# Protein turtle homolog B (IGSF9B) in Homo sapiens [Q9UPX0]

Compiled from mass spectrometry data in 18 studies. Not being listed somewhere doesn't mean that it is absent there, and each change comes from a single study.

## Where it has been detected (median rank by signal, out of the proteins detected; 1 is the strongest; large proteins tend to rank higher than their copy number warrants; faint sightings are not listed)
  perirhinal cortex; #400 of 4900 (1 study)
  prefrontal cortex; #1600 of 8500 (1 study)
  white matter; #2200 of 6900 (1 study)
  cerebellum; #2000 of 3500 (4 studies, 1500 to 2000)
  temporal cortex; #2400 of 4800 (2 studies, 1800 to 3000)
  frontal cortex; #2000 of 3300 (1 study)
  medulla oblongata; #2000 of 2900 (1 study)
  parietal cortex; #2500 of 3700 (1 study)
  entorhinal cortex; #3200 of 4800 (1 study)
  iPSC-derived cardiomyocytes; #3700 of 6000 (1 study)
  iPSC-derived retinal pigment epithelium; #4200 of 7600 (1 study)
  KCNR cells; #5900 of 8700 (1 study)
  MAST109 cells; #5900 of 8700 (1 study)
  SH-SY5Y cells; #6100 of 8700 (1 study)

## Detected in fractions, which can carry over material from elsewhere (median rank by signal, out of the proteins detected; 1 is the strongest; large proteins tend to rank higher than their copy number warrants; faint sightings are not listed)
  angular gyrus, sarkosyl-insoluble fraction; #94 of 7500 (1 study)
  cingulate gyrus, sarkosyl-insoluble fraction; #280 of 1100 (1 study)

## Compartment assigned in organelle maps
  plasma membrane; iNeurons

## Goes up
  human iPSC-derived cells carrying doxycycline-inducible NGN2, cultured feeder-free | day 7 of neuronal induction vs undifferentiated iPSCs | 3.2x (n=3)
  human iPSC-derived cells carrying doxycycline-inducible NGN2, cultured feeder-free | day 14 of neuronal induction vs undifferentiated iPSCs | 3.6x (n=3)
  human KOLF2.1J iPSCs differentiated into neurons in culture | day 10 of neuronal differentiation vs undifferentiated iPSCs | quantified only in day 10 (n=5)
  human KOLF2.1J iPSCs differentiated into neurons in culture | day 14 of neuronal differentiation vs undifferentiated iPSCs | quantified only in day 14 (n=5)
  human KOLF2.1J iPSCs differentiated into neurons in culture | day 21 of neuronal differentiation vs undifferentiated iPSCs | quantified only in day 21 (n=5)

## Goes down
  laser-microdissected grey matter of temporal cortex from human post-mortem brain | semantic dementia vs non-demented controls | 1.7x (n=22)

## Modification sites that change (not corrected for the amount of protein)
  S1215 phosphorylation (Q9UPX0): human MIA PaCa-2 cells | 10% serum (10 min) vs untreated | 98x lower (n=4)